**zgc:109889 Wiskott-Aldrich syndrome protein family member, Danio rerio**

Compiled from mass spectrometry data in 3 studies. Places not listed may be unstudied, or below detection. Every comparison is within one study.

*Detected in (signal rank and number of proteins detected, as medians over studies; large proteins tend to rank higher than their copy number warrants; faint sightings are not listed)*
  embryo: rank 2200 of 7700 (1 study)
  eye: rank 1500 of 2700 (1 study)
  larva: rank 2900 of 6000 (1 study)